== Heptaprenyl pyrophosphate synthase subunit A (SAOUHSC_01488) in Staphylococcus aureus ==

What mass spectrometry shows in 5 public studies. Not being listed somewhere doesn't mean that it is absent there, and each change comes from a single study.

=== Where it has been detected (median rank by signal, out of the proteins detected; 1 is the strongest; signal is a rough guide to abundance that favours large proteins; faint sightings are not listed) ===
- cultured cells; #740 of 1600 (3 studies, 620 to 860)

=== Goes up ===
- Staphylococcus aureus cultures exposed to acidic DMEM; stp deletion vs wild type: 1.8× (n=4)

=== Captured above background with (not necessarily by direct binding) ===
- streptavidin pull-downs of desthiobiotin-clicked proteins from Staphylococcus aureus NCTC 8325 cells; HPOXyne probe pull-down vs DMSO control pull-down: quantified only in HPOXyne probe (n=3)